# Emerin (Emd), Mus musculus (entries 1 to 187 of 375)

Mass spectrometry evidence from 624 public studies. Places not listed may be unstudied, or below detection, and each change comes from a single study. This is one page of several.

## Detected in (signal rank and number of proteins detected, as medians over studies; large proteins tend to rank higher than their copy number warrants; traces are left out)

blood myeloid cells: rank 180 of 6000 (1 study)
orthotopic ovarian tumor: rank 150 of 930 (1 study)
E0771 cells: rank 370 of 6000 (1 study)
GT1-7 cells: rank 360 of 3700 (1 study)
small cell lung cancer cells: rank 540 of 5700 (1 study)
muscle stem cells: rank 610 of 5900 (2 studies, 530 to 680)
pancreatic cancer cells: rank 710 of 7100 (1 study)
bone marrow inflammatory monocytes: rank 690 of 6700 (1 study)
C2C12 cells: rank 800 of 7200 (1 study)
femur: rank 800 of 6200 (1 study)
spinal cord stem cell cultures: rank 710 of 4900 (1 study)
J774A.1 cells: rank 800 of 5900 (1 study)
liver-recruited macrophages: rank 730 of 4600 (1 study)
inhibitory forebrain neurons: rank 680 of 3800 (1 study)
Neuro-2a cells: rank 800 of 5200 (4 studies, 590 to 1300)
pancreatic cancer organoids: rank 810 of 5100 (1 study)
aorta: rank 690 of 3600 (5 studies, 510 to 730)
hepatoma cells: rank 1100 of 8600 (1 study)
embryonic cerebral cortex: rank 920 of 6200 (2 studies, 750 to 1100)
paw skin: rank 990 of 6900 (2 studies, 880 to 1100)
intestinal crypts: rank 740 of 3800 (2 studies, 170 to 1300)
pelvis: rank 940 of 6100 (1 study)
CLU177 cells: rank 780 of 4100 (1 study)
aortic root: rank 620 of 2400 (1 study)
intestinal smooth muscle: rank 390 of 960 (1 study)
forearm bone: rank 1000 of 6400 (1 study)
IMG microglial cells: rank 1100 of 7700 (2 studies, 980 to 1300)
macrophages: rank 970 of 5500 (2 studies, 820 to 1100)
thoracic aorta: rank 1200 of 7900 (1 study)
embryonic fibroblasts: rank 980 of 4800 (26 studies, middle half 860 to 1300)
stomach: rank 1200 of 7700 (3 studies, 1200 to 1300)
CD8+ T cells: rank 1200 of 6500 (14 studies, middle half 1000 to 1500)
fibroblasts: rank 1200 of 6400 (2 studies, 910 to 1400)
primary myoblasts: rank 1100 of 5000 (2 studies, 700 to 1400)
natural killer cells: rank 1000 of 4600 (2 studies, 710 to 1300)
MPC3 cells: rank 760 of 2500 (1 study)
glomeruli: rank 1500 of 9700 (1 study)
LM3 cells: rank 1200 of 5800 (1 study)
cortical cultures: rank 520 of 1100 (1 study)
Hoxb8-derived macrophages: rank 1100 of 5100 (2 studies, 950 to 1300)
thymus: rank 1400 of 7800 (3 studies, 1300 to 1500)
induced regulatory T cells: rank 970 of 3800 (1 study)
large intestine: rank 1400 of 7300 (1 study)
calvarial osteoblasts: rank 1100 of 4800 (1 study)
spleen B cells: rank 1200 of 5900 (2 studies, 920 to 1500)
mast cells: rank 1300 of 6600 (1 study)
LSK hematopoietic stem and progenitor cells: rank 630 of 1500 (1 study)
cardiac outflow tract: rank 1300 of 6200 (1 study)
aortic arch: rank 720 of 1900 (2 studies, 350 to 1100)
intestinal epithelial cells: rank 1400 of 7300 (1 study)
MIN6 cells: rank 1200 of 5600 (2 studies, 820 to 1600)
bEnd.3 cells: rank 1200 of 5300 (2 studies, 1100 to 1300)
Pfa1 cells: rank 1100 of 4100 (1 study)
tail tendon: rank 800 of 2300 (1 study)
C2C12 myotubes: rank 1000 of 3700 (4 studies, 690 to 1300)
posterior presomitic mesoderm: rank 1400 of 7400 (1 study)
cultured microglia: rank 1400 of 7000 (1 study)
blastocyst: rank 1100 of 4400 (3 studies, 770 to 2200)
leukemia stem cells: rank 1300 of 6100 (2 studies, 1200 to 1400)
granulosa cells: rank 970 of 3200 (1 study)
activated B cells: rank 1500 of 7800 (2 studies, 1300 to 1700)
anterior presomitic mesoderm: rank 1500 of 7500 (1 study)
spermatocytes: rank 1400 of 7000 (1 study)
colon epithelium (Mus musculus with Citrobacter rodentium): rank 1400 of 6300 (1 study)
embryonic stem cells: rank 1200 of 4900 (26 studies, middle half 950 to 1600)
podocytes: rank 1300 of 5500 (2 studies, 370 to 2200)
NIH-3T3 cells: rank 1300 of 5300 (6 studies, 580 to 3100)
circle of Willis: rank 1100 of 4000 (1 study)
frontal cortex: rank 1300 of 5400 (2 studies)
Hepa 1-6 cells: rank 1400 of 6100 (2 studies, 1000 to 1800)
head: rank 1400 of 5800 (1 study)
osteoclasts: rank 1100 of 3400 (1 study)
cortical thymic epithelial cells: rank 980 of 2900 (1 study)
back skin: rank 1100 of 3600 (1 study)
lymph node fibroblastic reticular cells: rank 960 of 2800 (1 study)
T cells: rank 1300 of 5100 (4 studies, 880 to 2100)
cortical neurons: rank 1400 of 5500 (7 studies, 400 to 3300)
γδT17 cells: rank 1500 of 6100 (1 study)
lung adenocarcinoma cells: rank 1400 of 5500 (1 study)
glomerulus: rank 1500 of 6300 (3 studies, 760 to 1700)
CT26 cells: rank 870 of 2100 (1 study)
tenocytes: rank 1500 of 6200 (1 study)
pericytes: rank 1300 of 5000 (1 study)
B cells: rank 1500 of 6000 (3 studies, 830 to 1600)
BMA3.1A7 cells: rank 1400 of 5500 (1 study)
RAW264.7 cells: rank 1400 of 5100 (4 studies, 1100 to 2100)
somites: rank 1700 of 7500 (1 study)
Th2 cells: rank 1600 of 7200 (2 studies, 1300 to 1900)
hematopoietic stem cells: rank 760 of 1500 (3 studies, 540 to 1300)
neuroblastoma tumor: rank 1800 of 8200 (2 studies, 1200 to 2300)
olfactory bulb: rank 1400 of 5200 (2 studies, 1300 to 1500)
CGR8 cells: rank 1500 of 6000 (1 study)
spinal cord neural stem cells: rank 1400 of 5400 (1 study)
bone marrow pro/pre-B cells: rank 1300 of 4200 (1 study)
trachea: rank 660 of 1100 (1 study)
ovary: rank 1700 of 6900 (2 studies, 1500 to 1800)
MEF cells: rank 1400 of 5100 (1 study)
CD4+ T cells: rank 1600 of 6600 (8 studies, middle half 1300 to 2200)
skin fibroblasts: rank 1500 of 5400 (1 study)
marginal zone B cells: rank 1400 of 4900 (1 study)
cardiac endothelial cells: rank 930 of 2100 (1 study)
splenic marginal zone B cells: rank 1400 of 4900 (1 study)
cytotoxic T cells: rank 1600 of 6600 (5 studies, 1500 to 1800)
renal proximal tubule cells: rank 920 of 2000 (1 study)
superior mesenteric artery: rank 1000 of 2400 (1 study)
neural stem cells: rank 1300 of 4000 (3 studies, 500 to 1700)
calvaria: rank 1400 of 4600 (1 study)
small mesenteric artery: rank 680 of 1100 (1 study)
pancreatic epithelial cells: rank 1500 of 5400 (1 study)
middle cerebral artery: rank 680 of 1100 (1 study)
bone marrow-derived dendritic cells: rank 1200 of 3200 (1 study)
pre-B cells: rank 1200 of 3000 (2 studies, 1100 to 1200)
cecal submucosal edema: rank 960 of 2100 (1 study)
intestine: rank 1800 of 7600 (3 studies, 1000 to 2400)
dorsal root ganglion: rank 1900 of 7900 (3 studies, 1800 to 2700)
retinal progenitor cells: rank 1500 of 4700 (1 study)
spleen: rank 1700 of 6300 (12 studies, middle half 1500 to 1900)
right ventricle: rank 1500 of 4800 (4 studies, 1300 to 2200)
lung tumor: rank 1500 of 5000 (2 studies, 780 to 2300)
pluripotent stem cells: rank 1800 of 7000 (1 study)
embryo: rank 1600 of 5700 (1 study)
pancreatic islets: rank 1800 of 7200 (4 studies, 1500 to 2000)
pulmonary artery smooth muscle cells: rank 1000 of 2200 (1 study)
soleus muscle: rank 1500 of 4800 (5 studies, 590 to 2600)
colon (Mus musculus with Citrobacter rodentium): rank 1500 of 4700 (1 study)
cortical neurons (Mus musculus with West Nile virus): rank 1500 of 4800 (1 study)
proximal colon: rank 1700 of 5900 (1 study)
gonadal white adipocytes: rank 1900 of 7600 (1 study)
tibialis anterior muscle: rank 980 of 2000 (1 study)
BV-2 cells: rank 1700 of 6200 (3 studies, 1300 to 2400)
neocortex: rank 1600 of 5100 (1 study)
RIL-175 cells: rank 980 of 1900 (1 study)
microglia: rank 1800 of 6300 (7 studies, 1200 to 3100)
forepaw: rank 1300 of 3500 (1 study)
AML12 cells: rank 1400 of 4100 (3 studies, 970 to 2000)
gonadal adipose tissue: rank 1800 of 6400 (1 study)
diaphragm: rank 1800 of 6100 (1 study)
KP-1 cells: rank 1400 of 3600 (1 study)
ileum: rank 1800 of 6100 (1 study)
LLC cells: rank 1700 of 5500 (1 study)
immortalized macrophages: rank 1400 of 3400 (2 studies, 930 to 1800)
bone marrow-derived macrophages: rank 1700 of 5600 (10 studies, middle half 1200 to 2100)
spermatogonia: rank 1800 of 5900 (2 studies, 1300 to 2300)
immortalized bone marrow-derived macrophages: rank 1500 of 4300 (4 studies, 790 to 1700)
Pfa1 embryonic fibroblasts: rank 1000 of 1900 (1 study)
bone marrow monocytes: rank 1500 of 4100 (1 study)
cerebellum: rank 1700 of 5500 (9 studies, middle half 1500 to 1800)
epididymal white adipose tissue: rank 1700 of 5500 (4 studies, 1300 to 2100)
gastric epithelial cells: rank 1600 of 4400 (1 study)
NCU10K cells: rank 1400 of 3600 (1 study)
cecum: rank 1500 of 4200 (1 study)
intestinal organoids: rank 1600 of 4600 (3 studies, 1200 to 2800)
subcutaneous white adipose tissue: rank 1800 of 6100 (3 studies, 1700 to 3200)
jejunum: rank 2000 of 6700 (2 studies, 1600 to 2300)
peritoneal exudate cells: rank 1600 of 4700 (1 study)
MutuDC cells: rank 1900 of 6400 (1 study)
AML cells: rank 1800 of 5600 (1 study)
lineage-negative bone marrow cells: rank 1500 of 4000 (1 study)
splenic red pulp macrophages: rank 1900 of 6400 (1 study)
small intestine: rank 1700 of 5200 (1 study)
Hoxb8 progenitor cells: rank 1700 of 4800 (1 study)
distal colon: rank 1900 of 6000 (1 study)
activated CD4+ T cells: rank 1700 of 4600 (2 studies, 1600 to 1700)
left ventricle: rank 1700 of 4700 (6 studies, 1300 to 2100)
muscle satellite cells: rank 1300 of 2700 (1 study)
Th17 cells: rank 1700 of 4600 (2 studies, 1100 to 2200)
alveolar macrophages: rank 1600 of 4000 (1 study)
bone marrow neutrophils: rank 1600 of 4000 (3 studies, 640 to 1600)
peritoneal mast cells: rank 1700 of 4700 (1 study)
hypothalamus: rank 2000 of 6000 (7 studies, 1500 to 3000)
preMegE bone marrow progenitors: rank 1700 of 4200 (1 study)
Hoxb8-derived neutrophils: rank 1600 of 3900 (1 study)
alveolar type 2 cells: rank 1600 of 3700 (1 study)
EpH4 cells: rank 1100 of 1800 (1 study)
lung tumor-derived cells: rank 1100 of 1800 (1 study)
activated splenocytes: rank 1900 of 5000 (1 study)
gastrocnemius muscle: rank 1700 of 4100 (3 studies, 1100 to 2300)
Y1 cells: rank 1500 of 3400 (1 study)
forebrain: rank 2300 of 7600 (1 study)
lung: rank 2000 of 5700 (18 studies, middle half 1400 to 2300)
peritoneal macrophages: rank 2200 of 6800 (1 study)
hepatocytes: rank 2200 of 6600 (3 studies, 810 to 2500)
dentate gyrus: rank 1600 of 3800 (2 studies, 1400 to 1800)
reprogrammed hepatocytes: rank 1700 of 3800 (1 study)
astrocytes: rank 2200 of 6800 (2 studies, 2100 to 2300)
gastruloids: rank 1900 of 5000 (1 study)
naive CD8+ T cells: rank 1800 of 4700 (2 studies, 1700 to 2000)